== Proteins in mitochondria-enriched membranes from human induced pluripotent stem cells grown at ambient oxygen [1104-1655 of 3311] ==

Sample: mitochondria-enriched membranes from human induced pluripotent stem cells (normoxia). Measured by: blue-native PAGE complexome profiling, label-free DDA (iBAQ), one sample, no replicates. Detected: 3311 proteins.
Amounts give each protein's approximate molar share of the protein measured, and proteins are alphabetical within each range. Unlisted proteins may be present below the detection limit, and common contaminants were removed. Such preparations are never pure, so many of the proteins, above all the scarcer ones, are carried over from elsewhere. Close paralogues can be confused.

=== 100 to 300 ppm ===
* ACOT7 Cytosolic acyl coenzyme A thioester hydrolase
* ALDH6A1 Methylmalonate-semialdehyde/malonate-semialdehyde dehydrogenase [acylating], mitochondrial
* ANTKMT Adenine nucleotide translocase lysine N-methyltransferase
* CPOX Oxygen-dependent coproporphyrinogen-III oxidase, mitochondrial
* DARS1 Aspartate--tRNA ligase, cytoplasmic
* DECR1 2,4-dienoyl-CoA reductase [(3E)-enoyl-CoA-producing], mitochondrial
* DHRS7 Dehydrogenase/reductase SDR family member 7
* DYNC1H1 Cytoplasmic dynein 1 heavy chain 1
* EIF4H Eukaryotic translation initiation factor 4H
* FAHD1 Oxaloacetate tautomerase FAHD1, mitochondrial
* FKBP11 Peptidyl-prolyl cis-trans isomerase FKBP11
* ITGAV Integrin alpha-V
* MOGS Mannosyl-oligosaccharide glucosidase
* MRPS14 Small ribosomal subunit protein uS14m
* NDUFAB1 Acyl carrier protein, mitochondrial
* NDUFC1 NADH dehydrogenase [ubiquinone] 1 subunit C1, mitochondrial
* PET117 Protein PET117 homolog, mitochondrial
* PRMT1 Protein arginine N-methyltransferase 1
* RAB17 Ras-related protein Rab-17
* RUVBL1 RuvB-like 1
* S100A10 Protein S100-A10
* SCAMP3 Secretory carrier-associated membrane protein 3
* SLC25A15 Mitochondrial ornithine transporter 1
* SMS Spermine synthase
* SNRPA1 U2 small nuclear ribonucleoprotein A'
* SRSF7 Serine/arginine-rich splicing factor 7
* SSB Lupus La protein
* SUGT1 Protein SGT1 homolog
* TMEM230 Transmembrane protein 230
* TMUB1 Transmembrane and ubiquitin-like domain-containing protein 1
* TOR1AIP2 Torsin-1A-interacting protein 2
* UQCRH/UQCRHL Cytochrome b-c1 complex subunit 6, mitochondrial

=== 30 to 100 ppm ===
* AAAS Aladin
* AARS2 Alanine--tRNA ligase, mitochondrial
* ABCB8 Mitochondrial potassium channel ATP-binding subunit
* ABCD3 ATP-binding cassette sub-family D member 3
* ABCE1 ATP-binding cassette sub-family E member 1
* ABHD10 Palmitoyl-protein thioesterase ABHD10, mitochondrial
* ABHD11 sn-1-specific diacylglycerol lipase ABHD11
* ACAD8 Isobutyryl-CoA dehydrogenase, mitochondrial
* ACADSB Short/branched chain specific acyl-CoA dehydrogenase, mitochondrial
* ACTN4 Alpha-actinin-4
* ADAM10 Disintegrin and metalloproteinase domain-containing protein 10
* ADPGK ADP-dependent glucokinase
* ADSL Adenylosuccinate lyase
* ADSS2 Adenylosuccinate synthetase isozyme 2
* AGPAT1 1-acyl-sn-glycerol-3-phosphate acyltransferase alpha
* AGTRAP Type-1 angiotensin II receptor-associated protein
* AIG1 Androgen-induced gene 1 protein
* AKAP1 A-kinase anchor protein 1, mitochondrial
* AKR1A1 Aldo-keto reductase family 1 member A1
* AKR7A2 Aflatoxin B1 aldehyde reductase member 2
* ALCAM CD166 antigen
* ALG1 Chitobiosyldiphosphodolichol beta-mannosyltransferase
* ALG5 Dolichyl-phosphate beta-glucosyltransferase
* ALG6 Dolichyl pyrophosphate Man9GlcNAc2 alpha-1,3-glucosyltransferase
* ALG8 Dolichyl pyrophosphate Glc1Man9GlcNAc2 alpha-1,3-glucosyltransferase
* ALPL Alkaline phosphatase, tissue-nonspecific isozyme
* ALYREF THO complex subunit 4
* ANO6 Anoctamin-6
* ANXA11 Annexin A11
* AP1B1 AP-1 complex subunit beta-1
* AP2M1 AP-2 complex subunit mu
* APEH Acylamino-acid-releasing enzyme
* API5 Apoptosis inhibitor 5
* ARHGDIA Rho GDP-dissociation inhibitor 1
* ARL1 ADP-ribosylation factor-like protein 1
* ARL8B ADP-ribosylation factor-like protein 8B
* ARLN Sarcoplasmic/endoplasmic reticulum calcium ATPase regulator ARLN
* ARMC10 Armadillo repeat-containing protein 10
* ARMCX1 Armadillo repeat-containing X-linked protein 1
* ARMCX2 Armadillo repeat-containing X-linked protein 2
* ARMCX3 Armadillo repeat-containing X-linked protein 3
* ARPC1A Actin-related protein 2/3 complex subunit 1A
* ARPC2 Actin-related protein 2/3 complex subunit 2
* ARPC3 Actin-related protein 2/3 complex subunit 3
* ARSL Arylsulfatase L
* ATL2 Atlastin-2
* ATP11C Phospholipid-transporting ATPase IG
* ATP13A1 Endoplasmic reticulum transmembrane helix translocase
* ATP1A3 Sodium/potassium-transporting ATPase subunit alpha-3
* ATP2B1 Plasma membrane calcium-transporting ATPase 1
* ATP6V0A1 V-type proton ATPase 116 kDa subunit a 1
* ATP6V0A2 V-type proton ATPase 116 kDa subunit a 2
* ATP6V1A V-type proton ATPase catalytic subunit A
* ATP6V1B2 V-type proton ATPase subunit B, brain isoform
* ATP6V1E1/ATP6V1E2 V-type proton ATPase subunit E 1
* ATP6V1H V-type proton ATPase subunit H
* ATPAF2 ATP synthase mitochondrial F1 complex assembly factor 2
* AUP1 Lipid droplet-regulating VLDL assembly factor AUP1
* B4GALT4 Beta-1,4-galactosyltransferase 4
* BBC3 Bcl-2-binding component 3, isoforms 1/2
* BCAM Basal cell adhesion molecule
* BCAT1 Branched-chain-amino-acid aminotransferase, cytosolic
* BCKDHA 2-oxoisovalerate dehydrogenase subunit alpha, mitochondrial
* BCKDHB 2-oxoisovalerate dehydrogenase subunit beta, mitochondrial
* BCL2L1 Bcl-2-like protein 1
* BCS1L Mitochondrial chaperone BCS1
* BDH1 D-beta-hydroxybutyrate dehydrogenase, mitochondrial
* BET1 BET1 homolog
* BET1L BET1-like protein
* BPHL Serine hydrolase BPHL
* BTF3 Transcription factor BTF3
* BZW2 eIF5-mimic protein 1
* C1GALT1 Glycoprotein-N-acetylgalactosamine 3-beta-galactosyltransferase 1
* CA14 Carbonic anhydrase 14
* CACNA2D1 Voltage-dependent calcium channel subunit alpha-2/delta-1
* CACYBP Calcyclin-binding protein
* CADM1 Cell adhesion molecule 1
* CAND1 Cullin-associated NEDD8-dissociated protein 1
* CAPN1 Calpain-1 catalytic subunit
* CAPZB F-actin-capping protein subunit beta
* CARM1 Histone-arginine methyltransferase CARM1
* CASP3 Caspase-3
* CCDC127 Coiled-coil domain-containing protein 127
* CCDC134 Coiled-coil domain-containing protein 134
* CD46 Membrane cofactor protein
* CD74 HLA class II histocompatibility antigen gamma chain
* CD99 CD99 antigen
* CDC37 Hsp90 co-chaperone Cdc37
* CELF1 CUGBP Elav-like family member 1
* CERS5 Ceramide synthase 5
* CGN Cingulin
* CHCHD2/CHCHD2P9 Coiled-coil-helix-coiled-coil-helix domain-containing protein 2
* CIRBP Cold-inducible RNA-binding protein
* CKB Creatine kinase B-type
* CLDN3 Claudin-3
* CLPB Mitochondrial disaggregase
* CLPX ATP-dependent clpX-like chaperone, mitochondrial
* CLTA Clathrin light chain A
* CMC1 COX assembly mitochondrial protein homolog
* CMTM4 CKLF-like MARVEL transmembrane domain-containing protein 4
* CNBP CCHC-type zinc finger nucleic acid binding protein
* CNN1 Calponin-1
* CNN3 Calponin-3
* CNP 2',3'-cyclic-nucleotide 3'-phosphodiesterase
* COA1 Cytochrome c oxidase assembly factor 1 homolog
* COPA Coatomer subunit alpha
* COPB2 Coatomer subunit beta'
* COPS2 COP9 signalosome complex subunit 2
* COQ6 Ubiquinone biosynthesis monooxygenase COQ6, mitochondrial
* CORO1C Coronin-1C
* CPNE1 Copine-1
* CRABP2 Cellular retinoic acid-binding protein 2
* CRB3 Protein crumbs homolog 3
* CSDE1 Cold shock domain-containing protein E1
* CSRP1 Cysteine and glycine-rich protein 1
* CSRP2 Cysteine and glycine-rich protein 2
* CTBP2 C-terminal-binding protein 2
* CTSC Dipeptidyl peptidase 1
* CTSD Cathepsin D
* CTTN Src substrate cortactin
* CUX1 Protein CASP
* CYP20A1 Cytochrome P450 20A1
* DBN1 Drebrin
* DCAF7 DDB1- and CUL4-associated factor 7
* DCAKD Dephospho-CoA kinase domain-containing protein
* DCXR L-xylulose reductase
* DDB1 DNA damage-binding protein 1
* DDRGK1 DDRGK domain-containing protein 1
* DDX1 ATP-dependent RNA helicase DDX1
* DDX19A ATP-dependent RNA helicase DDX19A
* DDX21 Nucleolar RNA helicase 2
* DDX28 Probable ATP-dependent RNA helicase DDX28
* DESI2 Deubiquitinase DESI2
* DHRS1 Dehydrogenase/reductase SDR family member 1
* DHTKD1 2-oxoadipate dehydrogenase complex component E1
* DHX30 ATP-dependent RNA helicase DHX30
* DHX9 ATP-dependent RNA helicase A
* DNAJA3 DnaJ homolog subfamily A member 3, mitochondrial
* DNAJB11 DnaJ homolog subfamily B member 11
* DNAJC3 DnaJ homolog subfamily C member 3
* DNM2 Dynamin-2
* DOLPP1 Dolichyldiphosphatase 1
* DPPA4 Developmental pluripotency-associated protein 4
* DPYSL2 Dihydropyrimidinase-related protein 2
* DTYMK Thymidylate kinase
* DYNC1I2 Cytoplasmic dynein 1 intermediate chain 2
* EARS2 Nondiscriminating glutamyl-tRNA synthetase EARS2, mitochondrial
* ECI2 Enoyl-CoA delta isomerase 2
* ECSIT Evolutionarily conserved signaling intermediate in Toll pathway, mitochondrial
* EDF1 Endothelial differentiation-related factor 1
* EDIL3 EGF-like repeat and discoidin I-like domain-containing protein 3
* EEF1E1 Eukaryotic translation elongation factor 1 epsilon-1
* EIF2S1 Eukaryotic translation initiation factor 2 subunit 1
* EIF2S2 Eukaryotic translation initiation factor 2 subunit 2
* EIF3A Eukaryotic translation initiation factor 3 subunit A
* EIF3E Eukaryotic translation initiation factor 3 subunit E
* EIF3F Eukaryotic translation initiation factor 3 subunit F
* EIF3H Eukaryotic translation initiation factor 3 subunit H
* EIF3I Eukaryotic translation initiation factor 3 subunit I
* EIF4A3 Eukaryotic initiation factor 4A-III
* EIF4E Eukaryotic translation initiation factor 4E
* EIF4G1 Eukaryotic translation initiation factor 4 gamma 1
* ELAVL1 ELAV-like protein 1
* ELOVL1 Very long chain fatty acid elongase 1
* EMC3 ER membrane protein complex subunit 3
* EMC7 Endoplasmic reticulum membrane protein complex subunit 7
* EMC8 ER membrane protein complex subunit 8
* ENAH Protein enabled homolog
* EPB41L2 Band 4.1-like protein 2
* EPRS1 Bifunctional glutamate/proline--tRNA ligase
* ERAL1 GTPase Era, mitochondrial
* ERBB2 Receptor tyrosine-protein kinase erbB-2
* ERO1A ERO1-like protein alpha
* ETF1 Eukaryotic peptide chain release factor subunit 1
* ETFDH Electron transfer flavoprotein-ubiquinone oxidoreductase, mitochondrial
* ETHE1 Persulfide dioxygenase ETHE1, mitochondrial
* EXOG Nuclease EXOG, mitochondrial
* FADS1 Acyl-CoA (8-3)-desaturase
* FAHD2A/FAHD2B Oxaloacetate tautomerase FAHD2A, mitochondrial
* FASTKD2 FAST kinase domain-containing protein 2, mitochondrial
* FBXO2 F-box only protein 2
* FDPS Farnesyl pyrophosphate synthase
* FEN1 Flap endonuclease 1
* FERMT2 Fermitin family homolog 2
* FHL1 Four and a half LIM domains protein 1
* FKBP2 Peptidyl-prolyl cis-trans isomerase FKBP2
* FLNC Filamin-C
* FLVCR1 Choline/ethanolamine transporter FLVCR1
* FOXRED1 FAD-dependent oxidoreductase domain-containing protein 1
* FXR1 RNA-binding protein FXR1
* G3BP2 Ras GTPase-activating protein-binding protein 2
* G6PD Glucose-6-phosphate 1-dehydrogenase
* GABARAPL2 Gamma-aminobutyric acid receptor-associated protein-like 2
* GART Trifunctional purine biosynthetic protein adenosine-3
* GATB Glutamyl-tRNA(Gln) amidotransferase subunit B, mitochondrial
* GCDH Glutaryl-CoA dehydrogenase, mitochondrial
* GET3 ATPase GET3
* GGCT Gamma-glutamylcyclotransferase
* GK/GK3 Glycerol kinase
* GLRX5 Glutaredoxin-related protein 5, mitochondrial
* GNA11 Guanine nucleotide-binding protein subunit alpha-11
* GNAO1 Guanine nucleotide-binding protein G(o) subunit alpha
* GNG2 Guanine nucleotide-binding protein G(I)/G(S)/G(O) subunit gamma-2
* GNG7 Guanine nucleotide-binding protein G(I)/G(S)/G(O) subunit gamma-7
* GOLGA2 Golgin subfamily A member 2
* GOLGA5 Golgin subfamily A member 5
* GOLGA7 Golgin subfamily A member 7
* GOLM2 Protein GOLM2
* GORASP2 Golgi reassembly-stacking protein 2
* GOSR1 Golgi SNAP receptor complex member 1
* GOT1 Aspartate aminotransferase, cytoplasmic
* GPAA1 GPI-anchor transamidase component GPAA1
* GPS1 COP9 signalosome complex subunit 1
* GSR Glutathione reductase, mitochondrial
* GSTK1 Glutathione S-transferase kappa 1
* GSTO1 Glutathione S-transferase omega-1
* GTPBP10 GTP-binding protein 10
* H1-0 Histone H1.0
* H1-10 Histone H1.10
* H2AZ2/H2AZ1 Histone H2A.V
* HAX1 HCLS1-associated protein X-1
* HEBP1 Heme-binding protein 1
* HIBCH 3-hydroxyisobutyryl-CoA hydrolase, mitochondrial
* HMGCS1 Hydroxymethylglutaryl-CoA synthase, cytoplasmic
* HMOX1 Heme oxygenase 1
* HNRNPF Heterogeneous nuclear ribonucleoprotein F
* HNRNPM Heterogeneous nuclear ribonucleoprotein M
* HSD17B7 3-keto-steroid reductase/17-beta-hydroxysteroid dehydrogenase 7
* HSDL2 Hydroxysteroid dehydrogenase-like protein 2
* HSP90AB2P Putative heat shock protein HSP 90-beta 2
* HSPB1 Heat shock protein beta-1
* HSPH1 Heat shock protein 105 kDa
* IARS1 Isoleucine--tRNA ligase, cytoplasmic
* IDH3G Isocitrate dehydrogenase [NAD] subunit gamma, mitochondrial
* IGF2BP2 Insulin-like growth factor 2 mRNA-binding protein 2
* IGFBP2 Insulin-like growth factor-binding protein 2
* IKBIP Inhibitor of nuclear factor kappa-B kinase-interacting protein
* ILF3 Interleukin enhancer-binding factor 3
* ILVBL 2-hydroxyacyl-CoA lyase 2
* IPO7 Importin-7
* IQGAP1 Ras GTPase-activating-like protein IQGAP1
* ISCA1 Iron-sulfur cluster assembly 1 homolog, mitochondrial
* ISCU Iron-sulfur cluster assembly enzyme ISCU
* ISYNA1 Inositol-3-phosphate synthase 1
* ITGA3 Integrin alpha-3
* ITGB5 Integrin beta-5
* ITM2C Integral membrane protein 2C
* ITPK1 Inositol-tetrakisphosphate 1-kinase
* KARS1 Lysine--tRNA ligase
* KGD4 Alpha-ketoglutarate dehydrogenase component 4
* KIAA0319L Dyslexia-associated protein KIAA0319-like protein
* LACTB Serine beta-lactamase-like protein LACTB, mitochondrial
* LAMB1 Laminin subunit beta-1
* LAMP2 Lysosome-associated membrane glycoprotein 2
* LAMTOR1 Ragulator complex protein LAMTOR1
* LAMTOR2 Ragulator complex protein LAMTOR2
* LARS1 Leucine--tRNA ligase, cytoplasmic
* LBR Delta(14)-sterol reductase LBR
* LDAH Lipid droplet-associated hydrolase
* LMF2 Lipase maturation factor 2
* LRP1 Prolow-density lipoprotein receptor-related protein 1
* LRRC8A Volume-regulated anion channel subunit LRRC8A
* LRRN1 Leucine-rich repeat neuronal protein 1
* LSM6 U6 snRNA-associated Sm-like protein LSm6
* LSR Lipolysis-stimulated lipoprotein receptor
* LTA4H Leukotriene A-4 hydrolase
* MAD2L1 Mitotic spindle assembly checkpoint protein MAD2A
* MAOA Amine oxidase [flavin-containing] A
* MARCHF5 E3 ubiquitin-protein ligase MARCHF5
* MAT2A S-adenosylmethionine synthase isoform type-2
* MATR3 Matrin-3
* MAVS Mitochondrial antiviral-signaling protein
* MCAM Cell surface glycoprotein MUC18
* MCCC1 Methylcrotonoyl-CoA carboxylase subunit alpha, mitochondrial
* MCL1 Induced myeloid leukemia cell differentiation protein Mcl-1
* MCM2 DNA replication licensing factor MCM2
* MCM3 DNA replication licensing factor MCM3
* MCM6 DNA replication licensing factor MCM6
* MCM7 DNA replication licensing factor MCM7
* MCUR1 Mitochondrial calcium uniporter regulator 1
* MECR Enoyl-[acyl-carrier-protein] reductase, mitochondrial
* MFF Mitochondrial fission factor
* MFN1 Mitofusin-1
* MFSD10 Major facilitator superfamily domain-containing protein 10
* MGME1 Mitochondrial genome maintenance exonuclease 1
* MGST2 Microsomal glutathione S-transferase 2
* MIA3 Transport and Golgi organization protein 1 homolog
* MIEF1 Mitochondrial dynamics protein MIEF1
* MIPEP Mitochondrial intermediate peptidase
* MME Neprilysin
* MMUT Methylmalonyl-CoA mutase, mitochondrial
* MPST 3-mercaptopyruvate sulfurtransferase
* MPV17 Mitochondrial inner membrane protein Mpv17
* MPV17L2 Mpv17-like protein 2
* MPZL1 Myelin protein zero-like protein 1
* MRPL10 Large ribosomal subunit protein uL10m
* MRPL35 Large ribosomal subunit protein bL35m
* MRPL40 Large ribosomal subunit protein mL40
* MRPL46 Large ribosomal subunit protein mL46
* MRPL51 Large ribosomal subunit protein mL51
* MRPL55 Large ribosomal subunit protein mL55
* MRPS18C Small ribosomal subunit protein bS18m
* MRPS25 Small ribosomal subunit protein mS25
* MSH2 DNA mismatch repair protein Msh2
* MTHFS 5-formyltetrahydrofolate cyclo-ligase
* MTPAP Poly(A) RNA polymerase, mitochondrial
* MTX3 Metaxin-3
* MYCBP c-Myc-binding protein
* MYDGF Myeloid-derived growth factor
* NAA50 N-alpha-acetyltransferase 50
* NAPG Gamma-soluble NSF attachment protein
* NARS2 Asparaginyl-tRNA synthetase
* NAXE NAD(P)H-hydrate epimerase
* NCBP2AS2 Protein NCBP2AS2
* NDC1 Nucleoporin NDC1
* NDUFAF1 Complex I intermediate-associated protein 30, mitochondrial
* NDUFAF7 Protein arginine methyltransferase NDUFAF7, mitochondrial
* NIF3L1 NIF3-like protein 1
* NLGN4X/NLGN4Y Neuroligin-4, X-linked
* NONO Non-POU domain-containing octamer-binding protein
* NPEPPS Puromycin-sensitive aminopeptidase
* NT5C3A Cytosolic 5'-nucleotidase 3A
* NUDC Nuclear migration protein nudC
* NUMA1 Nuclear mitotic apparatus protein 1
* NUP155 Nuclear pore complex protein Nup155
* NUP210 Nuclear pore membrane glycoprotein 210
* OCLN Occludin
* OLA1 Obg-like ATPase 1
* OTUB1 Ubiquitin thioesterase OTUB1
* OXSR1 Serine/threonine-protein kinase OSR1
* P4HA2 Prolyl 4-hydroxylase subunit alpha-2
* PABPN1/BCL2L2 Polyadenylate-binding protein 2
* PAFAH1B3 Platelet-activating factor acetylhydrolase IB subunit alpha1
* PAQR3 Progestin and adipoQ receptor family member 3
* PARL Presenilin-associated rhomboid-like protein, mitochondrial
* PARP1 Poly [ADP-ribose] polymerase 1
* PDCD10 Programmed cell death protein 10
* PDLIM1 PDZ and LIM domain protein 1
* PDP1 [Pyruvate dehydrogenase [acetyl-transferring]]-phosphatase 1, mitochondrial
* PEX13 Peroxisomal membrane protein PEX13
* PEX3 Peroxisomal biogenesis factor 3
* PFAS Phosphoribosylformylglycinamidine synthase
* PGM1 Phosphoglucomutase-1
* PIGK GPI-anchor transamidase
* PIGS GPI-anchor transamidase component PIGS
* PIGU GPI-anchor transamidase component PIGU
* PISD Phosphatidylserine decarboxylase proenzyme, mitochondrial
* PITPNB Phosphatidylinositol transfer protein beta isoform
* PLAA Phospholipase A-2-activating protein
* PLEC Plectin
* PLOD1 Procollagen-lysine,2-oxoglutarate 5-dioxygenase 1
* PLOD2 Procollagen-lysine,2-oxoglutarate 5-dioxygenase 2
* PLPP1 Phospholipid phosphatase 1
* PLSCR1 Phospholipid scramblase 1
* PLSCR3 Phospholipid scramblase 3
* PMM2 Phosphomannomutase 2
* PNP Purine nucleoside phosphorylase
* POLR2E DNA-directed RNA polymerases I, II, and III subunit RPABC1
* POLR2G DNA-directed RNA polymerase II subunit RPB7
* PPA2 Inorganic pyrophosphatase 2, mitochondrial
* PPM1B Protein phosphatase 1B
* PPOX Protoporphyrinogen oxidase
* PPP2CA Serine/threonine-protein phosphatase 2A catalytic subunit alpha isoform
* PRAF2 PRA1 family protein 2
* PRPS1 Ribose-phosphate pyrophosphokinase 1
* PRRC1 Protein PRRC1
* PRSS8 Prostasin
* PRXL2A Peroxiredoxin-like 2A
* PSIP1 PC4 and SFRS1-interacting protein
* PSMA2 Proteasome subunit alpha type-2
* PSMC1 26S proteasome regulatory subunit 4
* PSMC2 26S proteasome regulatory subunit 7
* PSMC5 26S proteasome regulatory subunit 8
* PSMC6 26S proteasome regulatory subunit 10B
* PSMD11 26S proteasome non-ATPase regulatory subunit 11
* PSMD13 26S proteasome non-ATPase regulatory subunit 13
* PSMD2 26S proteasome non-ATPase regulatory subunit 2
* PSMD3 26S proteasome non-ATPase regulatory subunit 3
* PSMD6 26S proteasome non-ATPase regulatory subunit 6
* PSMD7 26S proteasome non-ATPase regulatory subunit 7
* PSMD8 26S proteasome non-ATPase regulatory subunit 8
* PSMG1 Proteasome assembly chaperone 1
* PTDSS1 Phosphatidylserine synthase 1
* PTDSS2 Phosphatidylserine synthase 2
* PTPN1 Tyrosine-protein phosphatase non-receptor type 1
* QKI KH domain-containing RNA-binding protein QKI
* QRSL1 Glutamyl-tRNA(Gln) amidotransferase subunit A, mitochondrial
* RAB1B/RAB1C Ras-related protein Rab-1B
* RAB24 Ras-related protein Rab-24
* RAB33B Ras-related protein Rab-33B
* RAB35 Ras-related protein Rab-35
* RAB3B Ras-related protein Rab-3B
* RAB6B Ras-related protein Rab-6B
* RABL3 Rab-like protein 3
* RALB Ras-related protein Ral-B
* RANGAP1 Ran GTPase-activating protein 1
* RARS1 Arginine--tRNA ligase, cytoplasmic
* RBM14 RNA-binding protein 14
* RBM4/RBM4B RNA-binding protein 4
* RBPMS2 RNA-binding protein with multiple splicing 2
* RBX1 E3 ubiquitin-protein ligase RBX1
* RCN1 Reticulocalbin-1
* RCN2 Reticulocalbin-2
* RDH13 Retinol dehydrogenase 13
* RDH14 Retinol dehydrogenase 14
* REEP6 Receptor expression-enhancing protein 6
* REXO2 Oligoribonuclease, mitochondrial
* RNMT mRNA cap guanine-N(7) methyltransferase
* RPL36A Large ribosomal subunit protein eL42
* RRAS Ras-related protein R-Ras
* RTN4IP1 NAD(P)H oxidoreductase RTN4IP1, mitochondrial
* RTRAF RNA transcription, translation and transport factor protein
* S100A8 Protein S100-A8
* SARNP SAP domain-containing ribonucleoprotein
* SCAMP1 Secretory carrier-associated membrane protein 1
* SCARB2 Lysosome membrane protein 2
* SCCPDH Saccharopine dehydrogenase-like oxidoreductase
* SCO2 Protein SCO2 homolog, mitochondrial
* SDF4 45 kDa calcium-binding protein
* SDR39U1 Epimerase family protein SDR39U1
* SEC23B Protein transport protein Sec23B
* SEC24C Protein transport protein Sec24C
* SELENOI Ethanolaminephosphotransferase 1
* SELENOK Selenoprotein K
* SELENOS Selenoprotein S
* SEPTIN11 Septin-11
* SERPINB9 Serpin B9
* SFT2D2 Vesicle transport protein SFT2B
* SFT2D3 Vesicle transport protein SFT2C
* SFXN2 Sideroflexin-2
* SFXN3 Sideroflexin-3
* SFXN5 Sideroflexin-5
* SGPL1 Sphingosine-1-phosphate lyase 1
* SGTA Small glutamine-rich tetratricopeptide repeat-containing protein alpha
* SLC15A4 Solute carrier family 15 member 4
* SLC16A2 Monocarboxylate transporter 8
* SLC25A10 Mitochondrial dicarboxylate carrier
* SLC25A14 Brain mitochondrial carrier protein 1
* SLC25A19 Mitochondrial thiamine pyrophosphate carrier
* SLC25A21 Mitochondrial 2-oxodicarboxylate carrier
* SLC25A44 Solute carrier family 25 member 44
* SLC30A1 Proton-coupled zinc antiporter SLC30A1
* SLC33A1 Acetyl-coenzyme A transporter 1
* SLC35B1 Solute carrier family 35 member B1
* SLC37A4 Glucose-6-phosphate exchanger SLC37A4
* SLC38A5 Sodium-coupled neutral amino acid transporter 5
* SLC38A9 Neutral amino acid transporter 9
* SNRNP70 U1 small nuclear ribonucleoprotein 70 kDa
* SNRPD3 Small nuclear ribonucleoprotein Sm D3
* SNU13 NHP2-like protein 1
* SNX12 Sorting nexin-12
* SNX2 Sorting nexin-2
* SNX27 Sorting nexin-27
* SORL1 Sortilin-related receptor
* SPART Spartin
* SRC Proto-oncogene tyrosine-protein kinase Src
* SRI Sorcin
* SRP19 Signal recognition particle 19 kDa protein
* SRP9 Signal recognition particle 9 kDa protein
* SRSF6 Serine/arginine-rich splicing factor 6
* STARD3NL STARD3 N-terminal-like protein
* STX3 Syntaxin-3
* STX8 Syntaxin-8
* SUMO1 Small ubiquitin-related modifier 1
* SUOX Sulfite oxidase, mitochondrial
* TACO1 Translational activator of cytochrome c oxidase 1
* TAMM41 Phosphatidate cytidylyltransferase, mitochondrial
* TARDBP TAR DNA-binding protein 43
* TAX1BP3 Tax1-binding protein 3
* TBC1D15 TBC1 domain family member 15
* TBCB Tubulin-folding cofactor B
* TCEA1 Transcription elongation factor A protein 1
* TDRKH Tudor and KH domain-containing protein
* TIMM17A Mitochondrial import inner membrane translocase subunit Tim17-A
* TMEM126B Complex I assembly factor TMEM126B, mitochondrial
* TMEM160 Transmembrane protein 160
* TMEM185B Transmembrane protein 185B
* TMEM214 Transmembrane protein 214
* TMEM223 Transmembrane protein 223
* TMEM245 Transmembrane protein 245
* TMEM50A Transmembrane protein 50A
* TMEM87A Transmembrane protein 87A
* TMPO Lamina-associated polypeptide 2, isoforms beta/gamma
* TMTC3 Protein O-mannosyl-transferase TMTC3
* TOMM40L Mitochondrial import receptor subunit TOM40B
* TPM4 Tropomyosin alpha-4 chain
* TPT1 Translationally-controlled tumor protein
* TRA2B Transformer-2 protein homolog beta
* TRAM1 Translocating chain-associated membrane protein 1
* TSN Translin
* TSPAN4 Tetraspanin-4
* TSPAN6 Tetraspanin-6
* TST Thiosulfate sulfurtransferase
* TTC19 Tetratricopeptide repeat protein 19, mitochondrial
* TUBA1C Tubulin alpha-1C chain
* TXNDC17 Thioredoxin domain-containing protein 17
* TXNL1 Thioredoxin-like protein 1
* U2AF1/U2AF1L4 Splicing factor U2AF 35 kDa subunit
* UBA2 SUMO-activating enzyme subunit 2
* UBE2E1/UBE2E3 Ubiquitin-conjugating enzyme E2 E1
* UBE2G1 Ubiquitin-conjugating enzyme E2 G1
* UBE2I SUMO-conjugating enzyme UBC9
* UBE2K Ubiquitin-conjugating enzyme E2 K
* UBQLN1 Ubiquilin-1
* UBQLN2 Ubiquilin-2
* UBXN4 UBX domain-containing protein 4
* UFD1 Ubiquitin recognition factor in ER-associated degradation protein 1
* UGT8 2-hydroxyacylsphingosine 1-beta-galactosyltransferase
* UQCC2 Ubiquinol-cytochrome c reductase complex assembly factor 2
* UQCC3 Ubiquinol-cytochrome-c reductase complex assembly factor 3
* VMA12 Vacuolar ATPase assembly protein VMA12
* VPS35 Vacuolar protein sorting-associated protein 35
* WBP2 WW domain-binding protein 2
* XPO1 Exportin-1
* YARS1 Tyrosine--tRNA ligase, cytoplasmic
* YARS2 Tyrosine--tRNA ligase, mitochondrial
* YIPF3 Protein YIPF3
* YKT6 Synaptobrevin homolog YKT6
* ZFPL1 Zinc finger protein-like 1
* ZYX Zyxin